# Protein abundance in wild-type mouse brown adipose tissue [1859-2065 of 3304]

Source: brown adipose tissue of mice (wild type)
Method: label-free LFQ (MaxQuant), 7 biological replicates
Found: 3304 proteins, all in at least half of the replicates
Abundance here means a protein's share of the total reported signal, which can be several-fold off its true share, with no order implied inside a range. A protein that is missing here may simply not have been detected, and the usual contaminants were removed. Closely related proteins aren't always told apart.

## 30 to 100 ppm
gene	name
Abcd2	ATP-binding cassette sub-family D member 2
Acot7	Cytosolic acyl coenzyme A thioester hydrolase
Acp5	Tartrate-resistant acid phosphatase type 5
Actl6a	Actin-like protein 6A
Afdn	Afadin
Aimp1	Aminoacyl tRNA synthase complex-interacting multifunctional protein 1
Akr1b8	Aldose reductase-related protein 2
Ank1	Ankyrin-1
Ano10	Anoctamin-10
Aox1	Aldehyde oxidase 1
Ap2a1	AP-2 complex subunit alpha-1
Api5	Apoptosis inhibitor 5
Arhgdib	Rho GDP-dissociation inhibitor 2
Arl1	ADP-ribosylation factor-like protein 1
Aspg	60 kDa lysophospholipase
Ass1	Argininosuccinate synthase
Atp6v1f	V-type proton ATPase subunit F
Bag6	Large proline-rich protein BAG6
Bhmt	Betaine--homocysteine S-methyltransferase 1
Bri3bp	BRI3-binding protein
Bscl2	Seipin
Bzw1	eIF5-mimic protein 2
Ca13	Carbonic anhydrase 13
Cast	Calpastatin
Cbr3	Carbonyl reductase [NADPH] 3
Cbx1	Chromobox protein homolog 1
Cd34	Hematopoietic progenitor cell antigen CD34
Chchd1	Small ribosomal subunit protein mS37
Cltb	Clathrin light chain B
Cnn1	Calponin-1
Cnp	2',3'-cyclic-nucleotide 3'-phosphodiesterase
Cops8	COP9 signalosome complex subunit 8
Coq4	Ubiquinone biosynthesis protein COQ4 homolog, mitochondrial
Cpne1	Copine-1
Cpq	Carboxypeptidase Q
Creld1	Protein disulfide isomerase Creld1
Cst3	Cystatin-C
Cul1	Cullin-1
Dcps	m7GpppX diphosphatase
Ddx17	Probable ATP-dependent RNA helicase DDX17
Dhx15	ATP-dependent RNA helicase DHX15
Dnajc19	Mitochondrial import inner membrane translocase subunit TIM14
Dynlt3	Dynein light chain Tctex-type 3
Eftud2	116 kDa U5 small nuclear ribonucleoprotein component
Eif2a	Eukaryotic translation initiation factor 2A
Eif4g2	Eukaryotic translation initiation factor 4 gamma 2
Emc10	ER membrane protein complex subunit 10
Emc3	ER membrane protein complex subunit 3
Entpd5	Ectonucleoside triphosphate diphosphohydrolase 5
Esam	Endothelial cell-selective adhesion molecule
F13a1	Coagulation factor XIII A chain
FAM120A	Constitutive coactivator of PPAR-gamma-like protein 1
Fam136a	Protein FAM136A
Fars2	Phenylalanine--tRNA ligase, mitochondrial
Fbp2	Fructose-1,6-bisphosphatase isozyme 2
Fetub	Fetuin-B
Fitm2	Acyl-coenzyme A diphosphatase FITM2
Fkbp8	Peptidyl-prolyl cis-trans isomerase FKBP8
Flot2	Flotillin-2
Fn1	Fibronectin
Fn3krp	Ketosamine-3-kinase
Fubp1	Far upstream element-binding protein 1
Fxr1	RNA-binding protein FXR1
Gfus	GDP-L-fucose synthase
Glyr1	Cytokine-like nuclear factor N-PAC
Golga2	Golgin subfamily A member 2
Gphn	Gephyrin
Hccs	Holocytochrome c-type synthase
Hm13	Signal peptide peptidase
Hnmt	Histamine N-methyltransferase
Hnrnph2	Heterogeneous nuclear ribonucleoprotein H2
Hnrnpll	Heterogeneous nuclear ribonucleoprotein L-like
Hp	Haptoglobin
Hspa1a	Heat shock 70 kDa protein 1A
Hsph1	Heat shock protein 105 kDa
Iars1	Isoleucine--tRNA ligase, cytoplasmic
Ighg3	Ig gamma-3 chain C region
Impdh1	Inosine-5'-monophosphate dehydrogenase 1
Itih4	Inter alpha-trypsin inhibitor, heavy chain 4
Itpr1	Inositol 1,4,5-trisphosphate-gated calcium channel ITPR1
Kank2	KN motif and ankyrin repeat domain-containing protein 2
Kank3	KN motif and ankyrin repeat domain-containing protein 3
Kdsr	3-ketodihydrosphingosine reductase
Kif5b	Kinesin-1 heavy chain
Kng2	Kininogen 2
Lamb2	Laminin subunit beta-2
Lamtor2	Ragulator complex protein LAMTOR2
Lbr	Delta(14)-sterol reductase LBR
Lgmn	Legumain
Lims1	LIM and senescent cell antigen-like-containing domain protein 1
Lnpep	Leucyl-cystinyl aminopeptidase
Lpcat3	Lysophospholipid acyltransferase 5
Lrg1	Leucine-rich HEV glycoprotein
Lrp1	Prolow-density lipoprotein receptor-related protein 1
Lrpap1	Alpha-2-macroglobulin receptor-associated protein
Lyrm7	Complex III assembly factor LYRM7
Manf	Mesencephalic astrocyte-derived neurotrophic factor
Map1lc3a/Map1lc3b	Microtubule-associated protein 1 light chain 3 alpha
Mapk3	Mitogen-activated protein kinase 3
Mat2b	Methionine adenosyltransferase 2 subunit beta
Mboat7	Membrane-bound acylglycerophosphatidylinositol O-acyltransferase MBOAT7
Mcu	Calcium uniporter protein, mitochondrial
Mrpl18	Large ribosomal subunit protein uL18m
Mrpl55	Large ribosomal subunit protein mL55
Mrps12	Small ribosomal subunit protein uS12m
Mrps18a	Large ribosomal subunit protein mL66
Mrps18b	Small ribosomal subunit protein mS40
Msrb2	Methionine-R-sulfoxide reductase B2, mitochondrial
Mtg1	Mitochondrial ribosome-associated GTPase 1
Myadm	Myeloid-associated differentiation marker
Mybbp1a	Myb-binding protein 1A
Myh10	Myosin-10
Naa50	N-alpha-acetyltransferase 50
Napg	Gamma-soluble NSF attachment protein
Ncbp2as2	Ncbp2 antisense 2 (head to head)
Ndrg3	Protein NDRG3
Ndufaf3	NADH dehydrogenase [ubiquinone] 1 alpha subcomplex assembly factor 3
Ndufaf7	Protein arginine methyltransferase NDUFAF7, mitochondrial
Niban1	Protein Niban 1
Nmnat3	Nicotinamide/nicotinic acid mononucleotide adenylyltransferase 3
Nol3	Nucleolar protein 3
Nomo1	BOS complex subunit NOMO1
Nrp1	Neuropilin-1
Nubpl	Iron-sulfur cluster transfer protein NUBPL
Nudc	Nuclear migration protein nudC
Nudt21	Cleavage and polyadenylation specificity factor subunit 5
Numa1	Nuclear mitotic apparatus protein 1
Pald1	Paladin
Pank1	Pantothenate kinase 1
Parl	Presenilin-associated rhomboid-like protein, mitochondrial
Pdcd6	Programmed cell death protein 6
Pef1	Peflin
Pepd	Xaa-Pro dipeptidase
Pfas	Phosphoribosylformylglycinamidine synthase
Pgm2	Phosphopentomutase
Pin1	Peptidyl-prolyl cis-trans isomerase NIMA-interacting 1
Plaa	Phospholipase A-2-activating protein
Ppcs	Phosphopantothenate--cysteine ligase
Ppm1f	Protein phosphatase 1F
Ppox	Protoporphyrinogen oxidase
Prkaa1	5'-AMP-activated protein kinase catalytic subunit alpha-1
Prmt1	Protein arginine N-methyltransferase 1
Prpf8	Pre-mRNA-processing-splicing factor 8
Prpsap2	Phosphoribosyl pyrophosphate synthase-associated protein 2
Prrc1	Protein PRRC1
Prune1	Exopolyphosphatase PRUNE1
Psme3	Proteasome activator complex subunit 3
Psph	Phosphoserine phosphatase
Qars1	Glutamine--tRNA ligase
Rars2	Probable arginine--tRNA ligase, mitochondrial
Rbbp7	Histone-binding protein RBBP7
Rbm39	RNA-binding protein 39
Rcc1	Regulator of chromosome condensation
Rdh13	Retinol dehydrogenase 13
Rexo2	Oligoribonuclease, mitochondrial
Rpia	Ribose-5-phosphate isomerase
Rps6ka3	Ribosomal protein S6 kinase alpha-3
Rraga/Rragb	Ras-related GTP-binding protein A
Sars2	Serine--tRNA ligase, mitochondrial
Sec11a	Signal peptidase complex catalytic subunit SEC11A
Septin8	Septin-8
Sgcb	Beta-sarcoglycan
Sirt3	NAD-dependent protein deacetylase sirtuin-3
Smpdl3a	Cyclic GMP-AMP phosphodiesterase SMPDL3A
Snap23	Synaptosomal-associated protein 23
Snrpa1	U2 small nuclear ribonucleoprotein A'
Sntb1	Beta-1-syntrophin
Snx9	Sorting nexin-9
Sorcs2	VPS10 domain-containing receptor SorCS2
Sord	Sorbitol dehydrogenase
Sparc	SPARC
Spcs2	Signal peptidase complex subunit 2
Spg7	Mitochondrial inner membrane m-AAA protease component paraplegin
Srm	Spermidine synthase
Srp54	Signal recognition particle subunit SRP54
Srp68	Signal recognition particle subunit SRP68
Srp72	Signal recognition particle subunit SRP72
Srsf10	Serine/arginine-rich splicing factor 10
Stt3a	Dolichyl-diphosphooligosaccharide--protein glycosyltransferase subunit STT3A
Stx7	Syntaxin-7
Sumo1	Small ubiquitin-related modifier 1
Sun2	SUN domain-containing protein 2
Supv3l1	ATP-dependent RNA helicase SUPV3L1, mitochondrial
Synm	Synemin
Tars1	Threonine--tRNA ligase 1, cytoplasmic
Tax1bp3	Tax1-binding protein 3
Tbc1d4	TBC1 domain family member 4
Timm22	Mitochondrial import inner membrane translocase subunit Tim22
Tkfc	Triokinase/FMN cyclase
Tm9sf2	Transmembrane 9 superfamily member 2
Tm9sf3	Transmembrane 9 superfamily member 3
Tmx1	Thioredoxin-related transmembrane protein 1
Tnpo3	Transportin-3
Tnxb	Tenascin XB
Tollip	Toll-interacting protein
Tor1aip1	Torsin-1A-interacting protein 1
Trmu	Mitochondrial tRNA-specific 2-thiouridylase 1
Tstd3	Thiosulfate sulfurtransferase/rhodanese-like domain-containing protein 3
Twf1	Twinfilin-1
Txndc5	Thioredoxin domain-containing protein 5
Uba2	SUMO-activating enzyme subunit 2
Ube2i	SUMO-conjugating enzyme UBC9
Uchl1	Ubiquitin carboxyl-terminal hydrolase isozyme L1
Uqcc2	Ubiquinol-cytochrome c reductase complex assembly factor 2
Vps4b	Vacuolar protein sorting-associated protein 4B
Xpnpep1	Xaa-Pro aminopeptidase 1
Yme1l1	ATP-dependent zinc metalloprotease YME1L1